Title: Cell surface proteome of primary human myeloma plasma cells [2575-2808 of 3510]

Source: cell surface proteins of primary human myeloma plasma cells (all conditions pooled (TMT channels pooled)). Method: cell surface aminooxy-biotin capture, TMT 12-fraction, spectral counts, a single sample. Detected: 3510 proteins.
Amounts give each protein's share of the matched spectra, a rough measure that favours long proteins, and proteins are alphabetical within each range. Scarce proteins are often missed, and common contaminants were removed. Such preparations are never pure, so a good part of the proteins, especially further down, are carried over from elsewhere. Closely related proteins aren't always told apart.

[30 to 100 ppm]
gene,accession,name,annotated_in
ABHD10,Q9NUJ1,"Palmitoyl-protein thioesterase ABHD10, mitochondrial",mitochondrion
ACP6,Q9NPH0,Lysophosphatidic acid phosphatase type 6,mitochondrion
ACP7,Q6ZNF0,Acid phosphatase type 7,secreted
ACSF2,Q96CM8,"Medium-chain acyl-CoA ligase ACSF2, mitochondrial",mitochondrion
ACTR1A,P61163,Alpha-centractin,cytoplasm and cytoskeleton
ADPGK,Q9BRR6,ADP-dependent glucokinase,secreted
ALG8,Q9BVK2,"Dolichyl pyrophosphate Glc1Man9GlcNAc2 alpha-1,3-glucosyltransferase",endoplasmic reticulum
AMIGO1,Q86WK6,Amphoterin-induced protein 1,cell membrane and perikaryon
ANKH,Q9HCJ1,Mineralization regulator ANKH,cell membrane
ANKHD1,Q8IWZ3,Ankyrin repeat and KH domain-containing protein 1,cytoplasm
ANKMY2,Q8IV38,Ankyrin repeat and MYND domain-containing protein 2,cell projection and cilium
ANP32E,Q9BTT0,Acidic leucine-rich nuclear phosphoprotein 32 family member E,cytoplasm and nucleus
AOC3,Q16853,Amine oxidase [copper-containing] 3,cell membrane
AP1M1,Q9BXS5,AP-1 complex subunit mu-1,Golgi and cytoplasmic vesicle
ARHGAP26,Q9UNA1,Rho GTPase-activating protein 26,endosome membrane and cytoplasm
ARMC10,Q8N2F6,Armadillo repeat-containing protein 10,endoplasmic reticulum and mitochondrion
ASPSCR1,Q9BZE9,Tether containing UBX domain for GLUT4,endomembrane system and endoplasmic reticulum
ATAD1,Q8NBU5,Outer mitochondrial transmembrane helix translocase,mitochondrion and peroxisome
ATP6V0D1,P61421,V-type proton ATPase subunit d 1,membrane and lysosome
B4GALT7,Q9UBV7,"Beta-1,4-galactosyltransferase 7",Golgi
BAG1,Q99933,BAG family molecular chaperone regulator 1,nucleus and cytoplasm
BAX,Q07812,Apoptosis regulator BAX,mitochondrion and cytoplasm
BOLA2,Q9H3K6,BolA-like protein 2,cytoplasm and nucleus
BRAF,P15056,Serine/threonine-protein kinase B-raf,nucleus and cytoplasm
BSCL2,Q96G97,Seipin,endoplasmic reticulum and lipid droplet
CABLES2,Q9BTV7,CDK5 and ABL1 enzyme substrate 2,
CACHD1,Q5VU97,VWFA and cache domain-containing protein 1,membrane
CARM1,Q86X55,Histone-arginine methyltransferase CARM1,nucleus and cytoplasm
CARMIL2,Q6F5E8,"Capping protein, Arp2/3 and myosin-I linker protein 2",cytoplasm and cytoskeleton
CASP8,Q14790,Caspase-8,cytoplasm and nucleus
CCDC134,Q9H6E4,Coiled-coil domain-containing protein 134,endoplasmic reticulum and secreted
CDK17,Q00537,Cyclin-dependent kinase 17,
CDV3,Q9UKY7,Protein CDV3 homolog,cytoplasm
CERK,Q8TCT0,Ceramide kinase,cytoplasm and cell membrane
CISD1,Q9NZ45,CDGSH iron-sulfur domain-containing protein 1,mitochondrion
CMAS,Q8NFW8,N-acylneuraminate cytidylyltransferase,nucleus
COG8,Q96MW5,Conserved oligomeric Golgi complex subunit 8,Golgi
COPS6,Q7L5N1,COP9 signalosome complex subunit 6,nucleus and cytoplasm
COQ5,Q5HYK3,"2-methoxy-6-polyprenyl-1,4-benzoquinol methylase, mitochondrial",mitochondrion
CPVL,Q9H3G5,Probable serine carboxypeptidase CPVL,
CSGALNACT1,Q8TDX6,Chondroitin sulfate N-acetylgalactosaminyltransferase 1,Golgi
CSNK1G1,Q9HCP0,Casein kinase I isoform gamma-1,cytoplasm
CTNND1,O60716,Catenin delta-1,cell junction and adherens junction
CYBC1,Q9BQA9,Cytochrome b-245 chaperone 1,endoplasmic reticulum
CYSLTR1,Q9Y271,Cysteinyl leukotriene receptor 1,cell membrane
DAD1,P61803,Dolichyl-diphosphooligosaccharide--protein glycosyltransferase subunit DAD1,endoplasmic reticulum
DAZAP1,Q96EP5,DAZ-associated protein 1,cytoplasm and nucleus
DCPS,Q96C86,m7GpppX diphosphatase,cytoplasm and nucleus
DDRGK1,Q96HY6,DDRGK domain-containing protein 1,endoplasmic reticulum
DERL2,Q9GZP9,Derlin-2,endoplasmic reticulum
DHRS1,Q96LJ7,Dehydrogenase/reductase SDR family member 1,endoplasmic reticulum
DHRS7B,Q6IAN0,Dehydrogenase/reductase SDR family member 7B,endoplasmic reticulum
DNAJA2,O60884,DnaJ homolog subfamily A member 2,membrane
DNAJA3,Q96EY1,"DnaJ homolog subfamily A member 3, mitochondrial",mitochondrion and cytoplasm
DNAJC2,Q99543,DnaJ homolog subfamily C member 2,nucleus and cytoplasm
DOLK,Q9UPQ8,Dolichol kinase,endoplasmic reticulum
DPAGT1,Q9H3H5,UDP-N-acetylglucosamine--dolichyl-phosphate N-acetylglucosaminephosphotransferase,endoplasmic reticulum
DPEP2,Q9H4A9,Dipeptidase 2,membrane
DYM,Q7RTS9,Dymeclin,cytoplasm and Golgi
EDEM1,Q92611,ER degradation-enhancing alpha-mannosidase-like protein 1,endoplasmic reticulum
EIF3J,O75822,Eukaryotic translation initiation factor 3 subunit J,cytoplasm
ELAVL1,Q15717,ELAV-like protein 1,cytoplasm and nucleus
EMC7,Q9NPA0,Endoplasmic reticulum membrane protein complex subunit 7,endoplasmic reticulum
ERG28,Q9UKR5,Ergosterol biosynthetic protein 28 homolog,endoplasmic reticulum
ERMP1,Q7Z2K6,Endoplasmic reticulum metallopeptidase 1,endoplasmic reticulum
EVC2,Q86UK5,Limbin,cell membrane and cytoplasm
FAHD2A,Q96GK7,"Oxaloacetate tautomerase FAHD2A, mitochondrial",mitochondrion
FAM162A,Q96A26,Protein FAM162A,mitochondrion
FAM98A,Q8NCA5,Protein FAM98A,
FAR1,Q8WVX9,Fatty acyl-CoA reductase 1,peroxisome
FCGR2A,P12318,Low affinity immunoglobulin gamma Fc region receptor II-a,cell membrane
FGD2,Q7Z6J4,"FYVE, RhoGEF and PH domain-containing protein 2",cytoplasm and cytoskeleton
FLII,Q13045,Protein flightless-1 homolog,nucleus and cytoplasm
FTH1,P02794,Ferritin heavy chain,cytoplasm and lysosome
FZD2,Q14332,Frizzled-2,membrane and cell membrane
FZD3,Q9NPG1,Frizzled-3,membrane and cell membrane
GCC2,Q8IWJ2,GRIP and coiled-coil domain-containing protein 2,cytoplasm and Golgi
GLMN,Q92990,Glomulin,
GNG5,P63218,Guanine nucleotide-binding protein G(I)/G(S)/G(O) subunit gamma-5,cell membrane
GOPC,Q9HD26,Golgi-associated PDZ and coiled-coil motif-containing protein,cytoplasm and Golgi
GPATCH4,Q5T3I0,G patch domain-containing protein 4,
GPATCH8,Q9UKJ3,G patch domain-containing protein 8,
GPR107,Q5VW38,Protein GPR107,cell membrane and Golgi
GRHPR,Q9UBQ7,Glyoxylate reductase/hydroxypyruvate reductase,
GRPEL1,Q9HAV7,"GrpE protein homolog 1, mitochondrial",mitochondrion
GXYLT1,Q4G148,Glucoside xylosyltransferase 1,membrane
H1-3,P16402,Histone H1.3,nucleus and chromosome
HBD,P02042,Hemoglobin subunit delta,
HDAC6,Q9UBN7,Protein deacetylase HDAC6,cytoplasm and cytoskeleton
HDHD2,Q9H0R4,Haloacid dehalogenase-like hydrolase domain-containing protein 2,
HDHD3,Q9BSH5,Haloacid dehalogenase-like hydrolase domain-containing protein 3,
HEG1,Q9ULI3,Protein HEG homolog 1,cell membrane and cell junction
HOOK3,Q86VS8,Protein Hook homolog 3,cytoplasm and cytoskeleton
IFIH1,Q9BYX4,Interferon-induced helicase C domain-containing protein 1,cytoplasm and nucleus
IFNLR1,Q8IU57,Interferon lambda receptor 1,membrane
IGHG2,P01859,Immunoglobulin heavy constant gamma 2,secreted and cell membrane
ILK,Q13418,Scaffold protein ILK,cell junction and focal adhesion
ISCU,Q9H1K1,Iron-sulfur cluster assembly enzyme ISCU,mitochondrion and cytoplasm
LAMP3,Q9UQV4,Lysosome-associated membrane glycoprotein 3,cell surface and lysosome
LILRB5,O75023,Leukocyte immunoglobulin-like receptor subfamily B member 5,membrane
LMLN,Q96KR4,Leishmanolysin-like peptidase,cytoplasm and lipid droplet
LMO7,Q8WWI1,LIM domain only protein 7,
LPCAT4,Q643R3,Lysophospholipid acyltransferase LPCAT4,endoplasmic reticulum
MACROH2A1,O75367,Core histone macro-H2A.1,nucleus and chromosome
MAP2K1,Q02750,Dual specificity mitogen-activated protein kinase kinase 1,cytoplasm and cytoskeleton
MAP4K1,Q92918,Mitogen-activated protein kinase kinase kinase kinase 1,
MAPK10,P53779,Mitogen-activated protein kinase 10,cytoplasm and membrane
MCEE,Q96PE7,"Methylmalonyl-CoA epimerase, mitochondrial",mitochondrion
MCEMP1,Q8IX19,Mast cell-expressed membrane protein 1,membrane
MCTS1,Q9ULC4,Malignant T-cell-amplified sequence 1,cytoplasm
METTL13,Q8N6R0,eEF1A lysine and N-terminal methyltransferase,cytoplasm and nucleus
MGAT3,Q09327,"Beta-1,4-mannosyl-glycoprotein 4-beta-N-acetylglucosaminyltransferase",Golgi
MINPP1,Q9UNW1,Multiple inositol polyphosphate phosphatase 1,endoplasmic reticulum and secreted
MMAA,Q8IVH4,"Methylmalonic aciduria type A protein, mitochondrial",mitochondrion and cytoplasm
MMAB,Q96EY8,Corrinoid adenosyltransferase MMAB,mitochondrion
MMTAG2,Q9BU76,Multiple myeloma tumor-associated protein 2,
MOB3A,Q96BX8,MOB kinase activator 3A,
MSRA,Q9UJ68,Mitochondrial peptide methionine sulfoxide reductase,mitochondrion and cytoplasm
NAP1L4,Q99733,Nucleosome assembly protein 1-like 4,nucleus and cytoplasm
NDRG1,Q92597,Protein NDRG1,cytoplasm and cytosol
NDRG3,Q9UGV2,Protein NDRG3,
NEK7,Q8TDX7,Serine/threonine-protein kinase Nek7,nucleus and cytoplasm
NOMO1,Q15155,BOS complex subunit NOMO1,endoplasmic reticulum
NOSIP,Q9Y314,Nitric oxide synthase-interacting protein,cytoplasm and nucleus
NSDHL,Q15738,"Sterol-4-alpha-carboxylate 3-dehydrogenase, decarboxylating",endoplasmic reticulum and lipid droplet
NTM,Q9P121,Neurotrimin,cell membrane
ODR4,Q5SWX8,Protein odr-4 homolog,membrane
OTUD6B,Q8N6M0,Deubiquitinase OTUD6B,
OTULIN,Q96BN8,Ubiquitin thioesterase otulin,cytoplasm
P2RY6,Q15077,P2Y purinoceptor 6,cell membrane
PATJ,Q8NI35,InaD-like protein,cell junction and tight junction
PCYOX1L,Q8NBM8,Prenylcysteine oxidase 1-like,secreted
PDCD1,Q15116,Programmed cell death protein 1,cell membrane
PDCD1LG2,Q9BQ51,Programmed cell death 1 ligand 2,secreted and endomembrane system
PHPT1,Q9NRX4,14 kDa phosphohistidine phosphatase,cytoplasm
PI4K2B,Q8TCG2,Phosphatidylinositol 4-kinase type 2-beta,cytoplasm and cytosol
PIGG,Q5H8A4,"GPI ethanolamine phosphate transferase 2, catalytic subunit",endoplasmic reticulum
PIGK,Q92643,GPI-anchor transamidase,endoplasmic reticulum
PIK3R4,Q99570,Phosphoinositide 3-kinase regulatory subunit 4,late endosome and cytoplasmic vesicle
PLBD1,Q6P4A8,Phospholipase B-like 1,lysosome
PLEKHA7,Q6IQ23,Pleckstrin homology domain-containing family A member 7,cell junction and adherens junction
PLVAP,Q9BX97,Plasmalemma vesicle-associated protein,cell membrane and membrane
POLDIP2,Q9Y2S7,Polymerase delta-interacting protein 2,mitochondrion and nucleus
PPAT,Q06203,Amidophosphoribosyltransferase,
PPIL4,Q8WUA2,Peptidyl-prolyl cis-trans isomerase-like 4,nucleus
PPP1R16B,Q96T49,Protein phosphatase 1 regulatory inhibitor subunit 16B,cell membrane and nucleus
PPP2R1B,P30154,Serine/threonine-protein phosphatase 2A 65 kDa regulatory subunit A beta isoform,
PPP2R5A,Q15172,Serine/threonine-protein phosphatase 2A 56 kDa regulatory subunit alpha isoform,cytoplasm and nucleus
PPP6R1,Q9UPN7,Serine/threonine-protein phosphatase 6 regulatory subunit 1,cytoplasm
PSMD6,Q15008,26S proteasome non-ATPase regulatory subunit 6,
PTCD3,Q96EY7,Small ribosomal subunit protein mS39,mitochondrion
PTGES2,Q9H7Z7,Prostaglandin E synthase 2,Golgi and cytoplasm
RABEP2,Q9H5N1,Rab GTPase-binding effector protein 2,cytoplasm and early endosome
RBBP4,Q09028,Histone-binding protein RBBP4,nucleus and chromosome
RDH11,Q8TC12,Retinol dehydrogenase 11,endoplasmic reticulum
RDH14,Q9HBH5,Retinol dehydrogenase 14,
RELT,Q969Z4,Tumor necrosis factor receptor superfamily member 19L,cell membrane and cytoplasm
RFFL,Q8WZ73,E3 ubiquitin-protein ligase rififylin,cytoplasm and cytosol
RMDN3,Q96TC7,Regulator of microtubule dynamics protein 3,mitochondrion and cytoplasm
RNASE7,Q9H1E1,Ribonuclease 7,secreted
RNPS1,Q15287,RNA-binding protein with serine-rich domain 1,nucleus and cytoplasm
RPL37,P61927,Large ribosomal subunit protein eL37,cytoplasm
RRAGD,Q9NQL2,Ras-related GTP-binding protein D,cytoplasm and nucleus
S100A10,P60903,Protein S100-A10,
S100A14,Q9HCY8,Protein S100-A14,cytoplasm
SCPEP1,Q9HB40,Retinoid-inducible serine carboxypeptidase,secreted
SEC11C,Q9BY50,Signal peptidase complex catalytic subunit SEC11C,endoplasmic reticulum
SFXN3,Q9BWM7,Sideroflexin-3,mitochondrion
SIRT5,Q9NXA8,"NAD-dependent protein deacylase sirtuin-5, mitochondrial",mitochondrion and cytoplasm
SLC17A5,Q9NRA2,Sialin,basolateral cell membrane and cytoplasmic vesicle
SLC25A46,Q96AG3,Mitochondrial outer membrane protein SLC25A46,mitochondrion
SLC25A51,Q9H1U9,Mitochondrial nicotinamide adenine dinucleotide transporter SLC25A51,mitochondrion
SLC27A3,Q5K4L6,Long-chain fatty acid transport protein 3,mitochondrion
SLC30A7,Q8NEW0,Zinc transporter 7,Golgi and cytoplasmic vesicle
SLC30A9,Q6PML9,"Proton-coupled zinc antiporter SLC30A9, mitochondrial",mitochondrion and nucleus
SLC35F2,Q8IXU6,Solute carrier family 35 member F2,membrane
SLC40A1,Q9NP59,Ferroportin,cell membrane and basolateral cell membrane
SLC9A7,Q96T83,Sodium/hydrogen exchanger 7,Golgi and recycling endosome membrane
SLC9A8,Q9Y2E8,Sodium/hydrogen exchanger 8,Golgi and endosome
SLFN5,Q08AF3,Schlafen family member 5,
SMAD3,P84022,Mothers against decapentaplegic homolog 3,cytoplasm and nucleus
SMARCC2,Q8TAQ2,SWI/SNF complex subunit SMARCC2,nucleus
SNRNP70,P08621,U1 small nuclear ribonucleoprotein 70 kDa,nucleus and nucleoplasm
SPHK2,Q9NRA0,Sphingosine kinase 2,cytoplasm and nucleus
SRSF6,Q13247,Serine/arginine-rich splicing factor 6,nucleus
ST3GAL1,Q11201,"CMP-N-acetylneuraminate-beta-galactosamide-alpha-2,3-sialyltransferase 1",Golgi and secreted
ST8SIA4,Q92187,"CMP-N-acetylneuraminate-poly-alpha-2,8-sialyltransferase",Golgi and secreted
STAB1,Q9NY15,Stabilin-1,membrane
STAG1,Q8WVM7,Cohesin subunit SA-1,nucleus and chromosome
STING1,Q86WV6,Stimulator of interferon genes protein,endoplasmic reticulum and cytoplasm
STK38,Q15208,Serine/threonine-protein kinase 38,nucleus and cytoplasm
STX4,Q12846,Syntaxin-4,cell membrane and cell projection
STX5,Q13190,Syntaxin-5,endoplasmic reticulum and Golgi
SUGT1,Q9Y2Z0,Protein SGT1 homolog,cytoplasm and nucleus
SURF1,Q15526,Surfeit locus protein 1,mitochondrion
TAF2,Q6P1X5,Transcription initiation factor TFIID subunit 2,nucleus
TBC1D13,Q9NVG8,TBC1 domain family member 13,membrane and cytoplasm
TBC1D23,Q9NUY8,TBC1 domain family member 23,Golgi and cytoplasmic vesicle
THEM4,Q5T1C6,Acyl-coenzyme A thioesterase THEM4,cell membrane and cell projection
THSD1,Q9NS62,Thrombospondin type-1 domain-containing protein 1,endosome membrane and cell junction
TIMM29,Q9BSF4,Mitochondrial import inner membrane translocase subunit Tim29,mitochondrion
TLN2,Q9Y4G6,Talin-2,cytoplasm and cell junction
TLR5,O60602,Toll-like receptor 5,cell membrane
TLR7,Q9NYK1,Toll-like receptor 7,endoplasmic reticulum and endosome
TM7SF2,O76062,Delta(14)-sterol reductase TM7SF2,microsome membrane and endoplasmic reticulum
TMED3,Q9Y3Q3,Transmembrane emp24 domain-containing protein 3,endoplasmic reticulum and Golgi
TMEM108,Q6UXF1,Transmembrane protein 108,membrane and postsynaptic density
TMEM120A,Q9BXJ8,Transmembrane protein 120A,cell membrane and nucleus
TMEM131,Q92545,Transmembrane protein 131,membrane
TMEM175,Q9BSA9,Endosomal/lysosomal proton channel TMEM175,endosome membrane and lysosome
TMEM43,Q9BTV4,Transmembrane protein 43,endoplasmic reticulum and nucleus
TMEM59,Q9BXS4,Transmembrane protein 59,late endosome membrane and lysosome
TMEM97,Q5BJF2,Sigma intracellular receptor 2,rough endoplasmic reticulum membrane and nucleus
TMOD3,Q9NYL9,Tropomodulin-3,cytoplasm and cytoskeleton
TRABD,Q9H4I3,TraB domain-containing protein,
TRMT61B,Q9BVS5,"tRNA (adenine(58)-N(1))-methyltransferase, mitochondrial",mitochondrion
TRNT1,Q96Q11,"CCA tRNA nucleotidyltransferase 1, mitochondrial",mitochondrion and cytoplasm
TSPAN3,O60637,Tetraspanin-3,membrane
TTLL12,Q14166,Tubulin--tyrosine ligase-like protein 12,cytoplasm and midbody
TUBGCP2,Q9BSJ2,Gamma-tubulin complex component 2,cytoplasm and cytoskeleton
TUBGCP3,Q96CW5,Gamma-tubulin complex component 3,cytoplasm and cytoskeleton
TWF1,Q12792,Twinfilin-1,cytoplasm and cytoskeleton
UBE3A,Q05086,Ubiquitin-protein ligase E3A,cytoplasm and nucleus
UBR1,Q8IWV7,E3 ubiquitin-protein ligase UBR1,cytoplasm and cytosol
UFSP2,Q9NUQ7,Ufm1-specific protease 2,endoplasmic reticulum and cytoplasm
UGP2,Q16851,UTP--glucose-1-phosphate uridylyltransferase,cytoplasm
UQCR10,Q9UDW1,Cytochrome b-c1 complex subunit 9,mitochondrion
USP46,P62068,Ubiquitin carboxyl-terminal hydrolase 46,cytoplasm
VPS16,Q9H269,Vacuolar protein sorting-associated protein 16 homolog,late endosome membrane and lysosome
XPO6,Q96QU8,Exportin-6,nucleus and cytoplasm
YBX1,P67809,Y-box-binding protein 1,cytoplasm and nucleus
YIF1A,O95070,Protein YIF1A,endoplasmic reticulum and Golgi
ZCCHC17,Q9NP64,Zinc finger CCHC domain-containing protein 17,nucleus and nucleolus
ZNRF2,Q8NHG8,E3 ubiquitin-protein ligase ZNRF2,endosome membrane and lysosome